== Proteins of the rat molar periodontal ligament during orthodontic tooth movement on a standard diet ==

Adult male Holtzman rats were kept on standard chow, and their upper first molar was then pulled toward the incisors for 15 days with a nickel-titanium coil spring, a standard model of orthodontic tooth movement. The jaws were fixed in formalin, decalcified in EDTA and embedded in paraffin. The periodontal ligament, the fibrous connective tissue that anchors the tooth root to the alveolar bone and transmits chewing and orthodontic forces, was then cut out of thin sections by laser capture microdissection for protein analysis.

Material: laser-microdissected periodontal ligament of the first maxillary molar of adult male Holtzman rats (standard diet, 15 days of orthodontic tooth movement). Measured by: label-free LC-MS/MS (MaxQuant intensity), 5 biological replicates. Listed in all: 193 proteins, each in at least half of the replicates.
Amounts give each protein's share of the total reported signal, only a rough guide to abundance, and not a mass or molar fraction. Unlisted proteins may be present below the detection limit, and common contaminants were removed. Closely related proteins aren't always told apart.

Alb (Albumin): 140000 ppm; Actg1 (Actin, cytoplasmic 2): 100000 ppm; Hbb (Hemoglobin subunit beta-1): 79000 ppm; Postn: 72000 ppm; Hba1 (Hemoglobin subunit alpha-1/2): 58000 ppm; Lum (Lumican): 33000 ppm; Ogn (Mimecan): 27000 ppm; Igg-2a (Ig gamma-2A chain C region): 22000 ppm; H2aj/H2ac25 (Histone H2A.J): 22000 ppm; Atp5f1b (ATP synthase F(1) complex catalytic subunit beta, mitochondrial): 15000 ppm; Anxa2 (Annexin A2): 14000 ppm; C3 (Complement C3): 13000 ppm; Hpx (Hemopexin): 12000 ppm; Ahsg (Alpha-2-HS-glycoprotein): 12000 ppm; Pdia6 (Protein disulfide-isomerase A6): 12000 ppm; P01835 (Ig kappa chain C region, B allele): 10000 ppm; Tf (Serotransferrin): 10000 ppm; Eef1a1/Eef1a2 (Elongation factor 1-alpha 1): 10000 ppm.
Rps7 (Small ribosomal subunit protein eS7): 10000 ppm; Dcn (Decorin): 9400 ppm; A1m (Alpha-1-macroglobulin): 8700 ppm; Igh-1a (Ig gamma-2B chain C region): 8500 ppm; P11517 (Hemoglobin subunit beta-2): 8200 ppm; Anxa5 (Annexin A5): 8000 ppm; Vim (Vimentin): 7800 ppm; H4c2 (Histone H4): 7700 ppm; Ahnak (AHNAK nucleoprotein): 5800 ppm; Fgb (Fibrinogen beta chain): 5700 ppm; Tubb4b (Tubulin beta-4B chain): 5200 ppm; Scpep1 (Retinoid-inducible serine carboxypeptidase): 5200 ppm; Cltc (Clathrin heavy chain 1): 5200 ppm; H1f2 (H1.2 linker histone, cluster member): 5100 ppm; Myl6 (Myosin light polypeptide 6): 5100 ppm; Acta1 (Actin, alpha skeletal muscle): 4500 ppm; A1i3 (Alpha-1-inhibitor 3): 4400 ppm; Serpinh1 (Serpin H1): 4400 ppm.
Eef2 (Elongation factor 2): 4400 ppm; Fgg (Fibrinogen gamma chain): 4400 ppm; Lmna (Prelamin-A/C): 4100 ppm; Hsp90b1 (Endoplasmin): 4000 ppm; Tagln2 (Transgelin-2): 4000 ppm; Tnn (Tenascin-N): 4000 ppm; Anxa6 (Annexin A6): 3900 ppm; Gapdh (Glyceraldehyde-3-phosphate dehydrogenase): 3700 ppm; Tpi1 (Triosephosphate isomerase): 3600 ppm; Actn4 (Alpha-actinin-4): 3600 ppm; Aspn: 3500 ppm; Ca2 (Carbonic anhydrase 2): 3400 ppm; Anxa1 (Annexin A1): 3400 ppm; Rpl3 (Large ribosomal subunit protein uL3): 3300 ppm; Myh9 (Myosin-9): 3300 ppm; Bgn (Biglycan): 3300 ppm; Col6a1 (Collagen alpha-1(VI) chain): 3200 ppm; Flna: 3100 ppm.
Eno1 (Alpha-enolase): 3000 ppm; Lgals1 (Galectin-1): 3000 ppm; Tuba1b (Tubulin alpha-1B chain): 2900 ppm; P20759 (Ig gamma-1 chain C region): 2800 ppm; Ywhaz (14-3-3 protein zeta/delta): 2800 ppm; Calr (Calreticulin): 2700 ppm; Ddost (Dolichyl-diphosphooligosaccharide--protein glycosyltransferase 48 kDa subunit): 2700 ppm; Arf1/Arf3/Arf2 (ADP-ribosylation factor 1): 2600 ppm; Hnrnpk (Heterogeneous nuclear ribonucleoprotein K): 2600 ppm; Atp5f1a (ATP synthase F(1) complex subunit alpha, mitochondrial): 2500 ppm; Col1a2 (Collagen alpha-2(I) chain): 2500 ppm; Pdia3 (Protein disulfide-isomerase A3): 2300 ppm; Uba52/Rps27a/Ubb/… (Ubiquitin-ribosomal protein eL40 fusion protein): 2300 ppm; Col1a1 (Collagen alpha-1(I) chain): 2300 ppm; Hp (Haptoglobin): 2300 ppm; Nme2 (Nucleoside diphosphate kinase B): 2300 ppm; Hspa5 (Endoplasmic reticulum chaperone BiP): 2200 ppm; P4hb (Protein disulfide-isomerase): 2100 ppm.
H2bc1 (Histone H2B type 1): 2100 ppm; Plod2 (Procollagen-lysine,2-oxoglutarate 5-dioxygenase 2): 2000 ppm; Plec (Plectin): 2000 ppm; Npm1 (Nucleophosmin): 1900 ppm; Rpsa (Small ribosomal subunit protein uS2): 1900 ppm; Serpinf1 (Serine (Or cysteine) peptidase inhibitor, clade F, member 1): 1900 ppm; Itih3 (Inter-alpha-trypsin inhibitor heavy chain H3): 1800 ppm; Pfn1 (Profilin-1): 1800 ppm; Ckb (Creatine kinase B-type): 1800 ppm; Fn1 (Fibronectin): 1600 ppm; Mt-co2 (Cytochrome c oxidase subunit 2): 1500 ppm; Hspa8 (Heat shock cognate 71 kDa protein): 1500 ppm; Cfl1 (Cofilin-1): 1400 ppm; Alpl (Alkaline phosphatase, tissue-nonspecific isozyme): 1400 ppm; Ran/Rasl2-9 (GTP-binding nuclear protein Ran): 1300 ppm; P20762 (Ig gamma-2C chain C region): 1300 ppm; Hnrnpab: 1300 ppm; Glb1 (Beta-galactosidase): 1300 ppm.
Hnrnpa3 (Heterogeneous nuclear ribonucleoprotein A3): 1300 ppm; Hnrnpu (Heterogeneous nuclear ribonucleoprotein U): 1200 ppm; Ppia (Peptidyl-prolyl cis-trans isomerase A): 1200 ppm; Hsp90ab1 (Heat shock protein HSP 90-beta): 1200 ppm; Tpm4 (Tropomyosin alpha-4 chain): 1200 ppm; Col6a2 (Collagen type VI alpha 2 chain): 1100 ppm; Hnrnpa2b1 (Heterogeneous nuclear ribonucleoproteins A2/B1): 1100 ppm; Cav1 (Caveolin-1): 1100 ppm; Rplp0 (Large ribosomal subunit protein uL10): 1100 ppm; Serpina1 (Alpha-1-antiproteinase): 1100 ppm; Dpysl2 (Dihydropyrimidinase-related protein 2): 1100 ppm; Ncl (Nucleolin): 1000 ppm; Pnp (Purine nucleoside phosphorylase): 1000 ppm; Ctsh (Pro-cathepsin H): 1000 ppm; Plg (Plasminogen): 980 ppm; Gstm2/Gstm7 (Glutathione S-transferase Mu 2): 960 ppm; Wdr1 (WD repeat-containing protein 1): 930 ppm; Pkm (Pyruvate kinase PKM): 900 ppm.
Actn1 (Alpha-actinin-1): 900 ppm; Tubb5 (Tubulin beta-5 chain): 880 ppm; C4 (Complement C4): 840 ppm; Fga (Fibrinogen alpha chain): 820 ppm; Dstn (Destrin): 810 ppm; Acat1 (Acetyl-CoA acetyltransferase, mitochondrial): 810 ppm; Rpn1 (Dolichyl-diphosphooligosaccharide--protein glycosyltransferase subunit 1): 800 ppm; Hnrnpa1 (Heterogeneous nuclear ribonucleoprotein A1): 790 ppm; Mdh2 (Malate dehydrogenase, mitochondrial): 780 ppm; Omd (Osteomodulin): 770 ppm; Ckap4 (Cytoskeleton-associated protein 4): 750 ppm; Crp (C-reactive protein): 720 ppm; Hspd1 (60 kDa heat shock protein, mitochondrial): 710 ppm; Ldha (L-lactate dehydrogenase A chain): 700 ppm; Itgav (Integrin alpha-V): 690 ppm; P08932 (T-kininogen 2): 660 ppm; Dpp7 (Dipeptidyl peptidase 2): 660 ppm; Got2 (Aspartate aminotransferase, mitochondrial): 650 ppm.
Rps17 (Small ribosomal subunit protein eS17): 640 ppm; Cp (Ceruloplasmin): 620 ppm; Iqgap1: 590 ppm; Ca1 (Carbonic anhydrase 1): 590 ppm; Tkt (Transketolase): 570 ppm; Prdx1 (Peroxiredoxin-1): 560 ppm; Serpina3n (Serine protease inhibitor A3N): 560 ppm; Vcp (Transitional endoplasmic reticulum ATPase): 550 ppm; Acp5 (Tartrate-resistant acid phosphatase type 5): 550 ppm; Aldoa (Fructose-bisphosphate aldolase A): 550 ppm; Rpl7 (Large ribosomal subunit protein uL30): 550 ppm; Canx (Calnexin): 540 ppm; Rps2 (Small ribosomal subunit protein uS5): 530 ppm; Rpn2 (Dolichyl-diphosphooligosaccharide--protein glycosyltransferase subunit 2): 530 ppm; Snd1 (Staphylococcal nuclease domain-containing protein 1): 530 ppm; Rpl9 (Large ribosomal subunit protein uL6): 520 ppm; Coro1c (Coronin): 510 ppm; Gsn (Gelsolin): 500 ppm.
Idh2 (Isocitrate dehydrogenase [NADP], mitochondrial): 500 ppm; Ywhae (14-3-3 protein epsilon): 470 ppm; Rps4x (Small ribosomal subunit protein eS4): 460 ppm; Tuba1a/Tuba3a (Tubulin alpha-1A chain): 460 ppm; Ftl1/Ripor2 (Ferritin light chain 1): 460 ppm; Enpep (Glutamyl aminopeptidase): 460 ppm; Msn (Moesin): 430 ppm; Ppic (Peptidyl-prolyl cis-trans isomerase): 420 ppm; Sptan1 (Spectrin alpha chain, non-erythrocytic 1): 410 ppm; Arpc2 (Actin-related protein 2/3 complex subunit 2): 410 ppm; Rps10 (Small ribosomal subunit protein eS10): 400 ppm; Gda (Guanine deaminase): 380 ppm; Rps5 (Small ribosomal subunit protein uS7): 370 ppm; Fth1 (Ferritin heavy chain): 360 ppm; Cap1 (Adenylyl cyclase-associated protein 1): 360 ppm; Fscn1 (Fascin): 350 ppm; Cpq (Carboxypeptidase Q): 350 ppm; Tln1 (Talin 1): 340 ppm.
Hdlbp (Vigilin): 310 ppm; Ube2n (Ubiquitin-conjugating enzyme E2 N): 300 ppm; Serpina3l (Serine protease inhibitor A3L): 280 ppm; Sparc (SPARC): 280 ppm; F2 (Prothrombin): 270 ppm; Ywhag (14-3-3 protein gamma): 250 ppm; Cfh (Complement factor H): 230 ppm; Pebp1 (Phosphatidylethanolamine-binding protein 1): 220 ppm; Tmed9 (Transmembrane emp24 domain-containing protein 9): 220 ppm; Vdac1 (Non-selective voltage-gated ion channel VDAC1): 220 ppm; Rab1A (Ras-related protein Rab-1A): 200 ppm; Rpl23a (Large ribosomal subunit protein uL23): 200 ppm; Eef1b2 (Elongation factor 1-beta): 180 ppm; F9 (Coagulation factor IX): 170 ppm; Cdc42 (Cell division control protein 42 homolog): 140 ppm; Copa (Coatomer subunit alpha): 140 ppm; Ces1c (Carboxylesterase 1C): 140 ppm; Fkbp10 (peptidylprolyl isomerase): 140 ppm.
Cycs (Cytochrome c, somatic): 130 ppm; Ybx1 (Y-box-binding protein 1): 120 ppm; Pcolce (Procollagen C-endopeptidase enhancer 1): 120 ppm; Pls3 (Plastin-3): 120 ppm; Rpl27a (Large ribosomal subunit protein uL15): 110 ppm; Tagln (Transgelin): 110 ppm; Niban1 (Protein Niban 1): 100 ppm; Hnrnph2 (Heterogeneous nuclear ribonucleoprotein H2): 99 ppm; P4ha1 (Prolyl 4-hydroxylase subunit alpha-1): 66 ppm; Macroh2a1 (Core histone macro-H2A.1): 66 ppm; Ap2a2 (AP-2 complex subunit alpha-2): 65 ppm; Syncrip (Heterogeneous nuclear ribonucleoprotein Q): 64 ppm; Psma7 (Proteasome subunit alpha type-7): 64 ppm.

Periostin and the small leucine-rich proteoglycans lumican, mimecan (osteoglycin), decorin and asporin rank high, as expected for this collagen-rich ligament. Plasma proteins such as albumin, hemoglobin, immunoglobulins, hemopexin and fibrinogen are also prominent, because the ligament is well supplied with blood vessels. Tartrate-resistant acid phosphatase, an osteoclast marker, is detected, which fits the bone remodelling that accompanies tooth movement.